Arabidopsis thaliana RER1A – Protein RER1A

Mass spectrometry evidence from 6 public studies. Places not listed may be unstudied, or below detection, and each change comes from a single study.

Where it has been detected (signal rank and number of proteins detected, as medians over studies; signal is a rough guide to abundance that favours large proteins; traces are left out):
- shoot; no. 1800 of 5000 (2 studies, 1700 to 1900)
- root; no. 1800 of 4800 (3 studies, 590 to 2600)
- whole plant; no. 4700 of 7500 (2 studies, 2900 to 6400)

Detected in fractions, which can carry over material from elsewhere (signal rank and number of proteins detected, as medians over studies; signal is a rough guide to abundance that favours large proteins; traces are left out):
- seed, monosomes; no. 590 of 6300 (1 study)
- seed, polysomes; no. 1600 of 6400 (1 study)

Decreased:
- imbibed (48 h) vs after-ripened seeds, monosomal fraction, in seeds of Arabidopsis thaliana accession Cvi-0: 5.3x (n=3)